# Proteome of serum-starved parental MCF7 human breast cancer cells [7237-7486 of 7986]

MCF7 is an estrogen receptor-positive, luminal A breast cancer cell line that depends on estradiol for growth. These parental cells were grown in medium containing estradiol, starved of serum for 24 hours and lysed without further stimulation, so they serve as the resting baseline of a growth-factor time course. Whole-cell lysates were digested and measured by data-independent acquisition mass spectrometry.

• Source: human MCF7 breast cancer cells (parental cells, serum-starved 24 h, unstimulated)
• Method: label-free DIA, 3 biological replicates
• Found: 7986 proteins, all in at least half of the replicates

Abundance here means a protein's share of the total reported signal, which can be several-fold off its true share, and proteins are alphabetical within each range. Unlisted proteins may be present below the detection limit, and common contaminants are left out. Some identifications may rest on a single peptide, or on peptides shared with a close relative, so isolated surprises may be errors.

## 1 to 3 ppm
gene,accession,protein name
ABCC10,Q5T3U5,ATP-binding cassette sub-family C member 10
ABHD17C,Q6PCB6,Alpha/beta hydrolase domain-containing protein 17C
ACOT1,Q86TX2,Acyl-coenzyme A thioesterase 1
ADAMTS15,Q8TE58,A disintegrin and metalloproteinase with thrombospondin motifs 15
ADGRB3,O60242,Adhesion G protein-coupled receptor B3
AEBP2,Q6ZN18,Zinc finger protein AEBP2
AKAP5,P24588,A-kinase anchor protein 5
ALKBH3,Q96Q83,Alpha-ketoglutarate-dependent dioxygenase alkB homolog 3
ALKBH7,Q9BT30,"Alpha-ketoglutarate-dependent dioxygenase alkB homolog 7, mitochondrial"
AMN1,Q8IY45,Protein AMN1 homolog
AMOTL2,Q9Y2J4,Angiomotin-like protein 2
ANKRD10,Q9NXR5,Ankyrin repeat domain-containing protein 10
AP1AR,Q63HQ0,AP-1 complex-associated regulatory protein
APC,P25054,Adenomatous polyposis coli protein
AREL1,O15033,Apoptosis-resistant E3 ubiquitin protein ligase 1
ARHGAP21,Q5T5U3,Rho GTPase-activating protein 21
ARHGAP22,Q7Z5H3,Rho GTPase-activating protein 22
ARHGAP44,Q17R89,Rho GTPase-activating protein 44
ARHGEF35,A5YM69,Rho guanine nucleotide exchange factor 35
ARMC7,Q9H6L4,Armadillo repeat-containing protein 7
ASB3,Q9Y575,Ankyrin repeat and SOCS box protein 3
ASB9,Q96DX5,Ankyrin repeat and SOCS box protein 9
ASH1L,Q9NR48,Histone-lysine N-methyltransferase ASH1L
B9D1,Q9UPM9,B9 domain-containing protein 1
BAHCC1,Q9P281,BAH and coiled-coil domain-containing protein 1
BCDIN3D,Q7Z5W3,RNA 5'-monophosphate methyltransferase
BFSP2,Q13515,Phakinin
BICRA,Q9NZM4,BRD4-interacting chromatin-remodeling complex-associated protein
BIN3,Q9NQY0,Bridging integrator 3
BTBD2,Q9BX70,BTB/POZ domain-containing protein 2
BTBD9,Q96Q07,BTB/POZ domain-containing protein 9
C18orf21,Q32NC0,UPF0711 protein C18orf21
CASP4,P49662,Caspase-4
CBLB,Q13191,E3 ubiquitin-protein ligase CBL-B
CCDC14,Q49A88,Coiled-coil domain-containing protein 14
CCNA2,P20248,Cyclin-A2
CCNE2,O96020,G1/S-specific cyclin-E2
CCNL2,Q96S94,Cyclin-L2
CCP110,O43303,Centriolar coiled-coil protein of 110 kDa
CEP63,Q96MT8,Centrosomal protein of 63 kDa
CFAP97,Q9P2B7,Cilia- and flagella-associated protein 97
CMTM4,Q8IZR5,CKLF-like MARVEL transmembrane domain-containing protein 4
CNNM2,Q9H8M5,Metal transporter CNNM2
COA8,Q96IL0,Cytochrome c oxidase assembly factor 8
COQ2,Q96H96,"4-hydroxybenzoate polyprenyltransferase, mitochondrial"
CRAT,P43155,Carnitine O-acetyltransferase
CTNNBIP1,Q9NSA3,Beta-catenin-interacting protein 1
CYP2J2,P51589,Cytochrome P450 2J2
DALRD3,Q5D0E6,DALR anticodon-binding domain-containing protein 3
DDX11,Q96FC9,ATP-dependent DNA helicase DDX11
DENND4B,O75064,DENN domain-containing protein 4B
DESI2,Q9BSY9,Deubiquitinase DESI2
DIAPH3,Q9NSV4,Protein diaphanous homolog 3
DNAJC25,Q9H1X3,DnaJ homolog subfamily C member 25
DNAL1,Q4LDG9,Dynein axonemal light chain 1
DNMBP,Q6XZF7,Dynamin-binding protein
DOCK9,Q9BZ29,Dedicator of cytokinesis protein 9
EEF2KMT,Q96G04,Protein-lysine N-methyltransferase EEF2KMT
EEPD1,Q7L9B9,Endonuclease/exonuclease/phosphatase family domain-containing protein 1
EFNA5,P52803,Ephrin-A5
EIF1AY,O14602,"Eukaryotic translation initiation factor 1A, Y-chromosomal"
ENPP5,Q9UJA9,Ectonucleotide pyrophosphatase/phosphodiesterase family member 5
ENTPD5,O75356,Nucleoside diphosphate phosphatase ENTPD5
EOGT,Q5NDL2,EGF domain-specific O-linked N-acetylglucosamine transferase
EOLA1/EOLA2,Q8TE69,Protein EOLA1
EPC2,Q52LR7,Enhancer of polycomb homolog 2
EPHB2,P29323,Ephrin type-B receptor 2
ETV3,P41162,ETS translocation variant 3
EXOG,Q9Y2C4,"Nuclease EXOG, mitochondrial"
FAM193B,Q96PV7,Protein FAM193B
FARP1,Q9Y4F1,"FERM, ARHGEF and pleckstrin domain-containing protein 1"
FASTKD3,Q14CZ7,"FAST kinase domain-containing protein 3, mitochondrial"
FBH1,Q8NFZ0,F-box DNA helicase 1
FBRSL1,Q9HCM7,Fibrosin-1-like protein
FBXW4,P57775,F-box/WD repeat-containing protein 4
FGFRL1,Q8N441,Fibroblast growth factor receptor-like 1
FHIP1A,Q05DH4,FHF complex subunit HOOK-interacting protein 1A
FHIP1B,Q8N612,FHF complex subunit HOOK-interacting protein 1B
FHL2,Q14192,Four and a half LIM domains protein 2
FMO5,P49326,Flavin-containing monooxygenase 5
GALNT10,Q86SR1,Polypeptide N-acetylgalactosaminyltransferase 10
GK,P32189,Glycerol kinase
GMPR,P36959,GMP reductase 1
GPBP1L1,Q9HC44,Vasculin-like protein 1
GPR39,O43194,G-protein coupled receptor 39
GPS2,Q13227,G protein pathway suppressor 2
GPSM1,Q86YR5,G-protein-signaling modulator 1
GTF3A,Q92664,Transcription factor IIIA
H3-3A,P84243,Histone H3.3
HYCC1,Q9BYI3,Hyccin
ICAM1,P05362,Intercellular adhesion molecule 1
ICE1,Q9Y2F5,Little elongation complex subunit 1
IFIT3,O14879,Interferon-induced protein with tetratricopeptide repeats 3
IFT43,Q96FT9,Intraflagellar transport protein 43 homolog
IFT70A,Q86WT1,Intraflagellar transport protein 70A
IFT80,Q9P2H3,Intraflagellar transport protein 80 homolog
INO80E,Q8NBZ0,INO80 complex subunit E
INPP1,P49441,Inositol polyphosphate 1-phosphatase
IPMK,Q8NFU5,Inositol polyphosphate multikinase
ITGB3BP,Q13352,Centromere protein R
JMJD8,Q96S16,JmjC domain-containing protein 8
JRK,O75564,Jerky protein homolog
KIF28P,B7ZC32,Kinesin-like protein KIF28P
KLHDC2,Q9Y2U9,Kelch domain-containing protein 2
KLRG2,A4D1S0,Killer cell lectin-like receptor subfamily G member 2
KRCC1,Q9NPI7,Lysine-rich coiled-coil protein 1
LRRC45,Q96CN5,Leucine-rich repeat-containing protein 45
LRRC58,Q96CX6,Leucine-rich repeat-containing protein 58
LTO1,Q8WV07,Protein LTO1 homolog
LZTS2,Q9BRK4,Leucine zipper putative tumor suppressor 2
MAFK,O60675,Transcription factor MafK
MAMLD1,Q13495,Mastermind-like domain-containing protein 1
MAN2B2,Q9Y2E5,Epididymis-specific alpha-mannosidase
MAP3K6,O95382,Mitogen-activated protein kinase kinase kinase 6
MAP6D1,Q9H9H5,MAP6 domain-containing protein 1
MB21D2,Q8IYB1,Nucleotidyltransferase MB21D2
MBOAT2,Q6ZWT7,Membrane-bound glycerophospholipid O-acyltransferase 2
MBTPS2,O43462,Membrane-bound transcription factor site-2 protease
METTL25,Q8N6Q8,Probable methyltransferase-like protein 25
MEX3B,Q6ZN04,RNA-binding protein MEX3B
MGAM2,Q2M2H8,Probable maltase-glucoamylase 2
MGAT4A,Q9UM21,"Alpha-1,3-mannosyl-glycoprotein 4-beta-N-acetylglucosaminyltransferase A"
MRFAP1L2,B2RBV5,MORF4 family associated protein 1 like 2
MTBP,Q96DY7,Mdm2-binding protein
MUS81,Q96NY9,Structure-specific endonuclease subunit MUS81
NBEA,Q8NFP9,Neurobeachin
NCOA2,Q15596,Nuclear receptor coactivator 2
NDST2,P52849,Bifunctional heparan sulfate N-deacetylase/N-sulfotransferase 2
NFX1,Q12986,Transcriptional repressor NF-X1
NINJ1,Q92982,Ninjurin-1
NME2P1,O60361,Putative nucleoside diphosphate kinase
NOTCH1,P46531,Neurogenic locus notch homolog protein 1
NOVA1,P51513,RNA-binding protein Nova-1
NPDC1,Q9NQX5,Neural proliferation differentiation and control protein 1
NUS1,Q96E22,Dehydrodolichyl diphosphate synthase complex subunit NUS1
NXT2,Q9NPJ8,NTF2-related export protein 2
OGFRL1,Q5TC84,Opioid growth factor receptor-like protein 1
PCDH1,Q08174,Protocadherin-1
PCGF2,P35227,Polycomb group RING finger protein 2
PDCD7,Q8N8D1,Programmed cell death protein 7
PDZD8,Q8NEN9,PDZ domain-containing protein 8
PGM2L1,Q6PCE3,"Glucose 1,6-bisphosphate synthase"
PHLDA3,Q9Y5J5,Pleckstrin homology-like domain family A member 3
PKN3,Q6P5Z2,Serine/threonine-protein kinase N3
PLEKHA3,Q9HB20,Pleckstrin homology domain-containing family A member 3
PLEKHG2,Q9H7P9,Pleckstrin homology domain-containing family G member 2
PLEKHM2,Q8IWE5,Pleckstrin homology domain-containing family M member 2
PLXNA3,P51805,Plexin-A3
PLXNA4,Q9HCM2,Plexin-A4
POLH,Q9Y253,DNA polymerase eta
POTEKP,Q9BYX7,Putative beta-actin-like protein 3
PPP2R3C,Q969Q6,Serine/threonine-protein phosphatase 2A regulatory subunit B'' subunit gamma
PRDM2,Q13029,PR domain zinc finger protein 2
PRELID1,Q9Y255,"PRELI domain-containing protein 1, mitochondrial"
PRKCA,P17252,Protein kinase C alpha type
PRKCG,P05129,Protein kinase C gamma type
PRPF40B,Q6NWY9,Pre-mRNA-processing factor 40 homolog B
PRXL2C,Q7RTV5,Peroxiredoxin-like 2C
PTK6,Q13882,Protein-tyrosine kinase 6
PTPN13,Q12923,Tyrosine-protein phosphatase non-receptor type 13
RASEF,Q8IZ41,Ras and EF-hand domain-containing protein
RASSF7,Q02833,Ras association domain-containing protein 7
RB1CC1,Q8TDY2,RB1-inducible coiled-coil protein 1
RDH10,Q8IZV5,Retinol dehydrogenase 10
REST,Q13127,RE1-silencing transcription factor
RFX7,Q2KHR2,DNA-binding protein RFX7
RGS3,P49796,Regulator of G-protein signaling 3
RMND5B,Q96G75,E3 ubiquitin-protein transferase RMND5B
RNF135,Q8IUD6,E3 ubiquitin-protein ligase RNF135
RNF216,Q9NWF9,E3 ubiquitin-protein ligase RNF216
RTN2,O75298,Reticulon-2
SAMD11,Q96NU1,Sterile alpha motif domain-containing protein 11
SCAND1,P57086,SCAN domain-containing protein 1
SENP2,Q9HC62,Sentrin-specific protease 2
SENP6,Q9GZR1,Sentrin-specific protease 6
SH3BGRL2,Q9UJC5,SH3 domain-binding glutamic acid-rich-like protein 2
SH3BP5,O60239,SH3 domain-binding protein 5
SH3RF1,Q7Z6J0,E3 ubiquitin-protein ligase SH3RF1
SH3YL1,Q96HL8,SH3 domain-containing YSC84-like protein 1
SHROOM2,Q13796,Protein Shroom2
SIVA1,O15304,Apoptosis regulatory protein Siva
SLC26A11,Q86WA9,Sodium-independent sulfate anion transporter
SLC26A6,Q9BXS9,Solute carrier family 26 member 6
SLC27A6,Q9Y2P4,Long-chain fatty acid transport protein 6
SLC43A2,Q8N370,Large neutral amino acids transporter small subunit 4
SMCR8,Q8TEV9,Guanine nucleotide exchange protein SMCR8
SP110,Q9HB58,Sp110 nuclear body protein
SPA17,Q15506,Sperm surface protein Sp17
SPHK2,Q9NRA0,Sphingosine kinase 2
SPMAP2,Q9P2T0,Sperm microtubule associated protein 2
SRCIN1,Q9C0H9,SRC kinase signaling inhibitor 1
SS18L1,O75177,Calcium-responsive transactivator
SYT4,Q9H2B2,Synaptotagmin-4
TBCK,Q8TEA7,TBC domain-containing protein kinase-like protein
TBL1Y,Q9BQ87,F-box-like/WD repeat-containing protein TBL1Y
TC2N,Q8N9U0,Tandem C2 domains nuclear protein
TGFB3,P10600,Transforming growth factor beta-3 proprotein
TGFBR1,P36897,TGF-beta receptor type-1
TIMP3,P35625,Metalloproteinase inhibitor 3
TMCO6,Q96DC7,Transmembrane and coiled-coil domain-containing protein 6
TMEM101,Q96IK0,Transmembrane protein 101
TMEM129,A0AVI4,E3 ubiquitin-protein ligase TM129
TMEM185A/TMEM185B,Q8NFB2,Transmembrane protein 185A
TMEM237,Q96Q45,Transmembrane protein 237
TMEM50B,P56557,Transmembrane protein 50B
TMEM62,Q0P6H9,Transmembrane protein 62
TMPPE,Q6ZT21,Transmembrane protein with metallophosphoesterase domain
TNR,Q92752,Tenascin-R
TNRC6C,Q9HCJ0,Trinucleotide repeat-containing gene 6C protein
TNS1,Q9HBL0,Tensin-1
TP53,P04637,Cellular tumor antigen p53
TPK1,Q9H3S4,Thiamine pyrophosphokinase 1
TRAF5,O00463,TNF receptor-associated factor 5
TRIM13,O60858,E3 ubiquitin-protein ligase TRIM13
TSPYL4,Q9UJ04,Testis-specific Y-encoded-like protein 4
TTC14,Q96N46,Tetratricopeptide repeat protein 14
TTC31,Q49AM3,Tetratricopeptide repeat protein 31
TUSC1,Q2TAM9,Tumor suppressor candidate gene 1 protein
UBA52,P62987,Ubiquitin-ribosomal protein eL40 fusion protein
UBN2,Q6ZU65,Ubinuclein-2
UGT8,Q16880,2-hydroxyacylsphingosine 1-beta-galactosyltransferase
UNC13B,O14795,Protein unc-13 homolog B
UPF3A,Q9H1J1,Regulator of nonsense transcripts 3A
USP46,P62068,Ubiquitin carboxyl-terminal hydrolase 46
USP6,P35125,Ubiquitin carboxyl-terminal hydrolase 6
UTRN,P46939,Utrophin
VAMP5,O95183,Vesicle-associated membrane protein 5
VPS13D,Q5THJ4,Intermembrane lipid transfer protein VPS13D
VPS54,Q9P1Q0,Vacuolar protein sorting-associated protein 54
WDFY2,Q96P53,WD repeat and FYVE domain-containing protein 2
WDFY3,Q8IZQ1,WD repeat and FYVE domain-containing protein 3
WDR19,Q8NEZ3,WD repeat-containing protein 19
WWTR1,Q9GZV5,WW domain-containing transcription regulator protein 1
ZC3H12A,Q5D1E8,Endoribonuclease ZC3H12A
ZCCHC2,Q9C0B9,Zinc finger CCHC domain-containing protein 2
ZCCHC7,Q8N3Z6,Zinc finger CCHC domain-containing protein 7
ZFAND3,Q9H8U3,AN1-type zinc finger protein 3
ZFP36L2,P47974,mRNA decay activator protein ZFP36L2
ZFYVE9,O95405,Zinc finger FYVE domain-containing protein 9
ZNF114,Q8NC26,Zinc finger protein 114
ZNF250,P15622,Zinc finger protein 250
ZNF445,P59923,Zinc finger protein 445
ZNF516,Q92618,Zinc finger protein 516
ZNF581,Q9P0T4,Zinc finger protein 581
ZNF654,Q8IZM8,Zinc finger protein 654
ZNF688,P0C7X2,Zinc finger protein 688
ZNF7,P17097,Zinc finger protein 7
ZNF703,Q9H7S9,Zinc finger protein 703
ZNF770,Q6IQ21,Zinc finger protein 770
ZSCAN21,Q9Y5A6,Zinc finger and SCAN domain-containing protein 21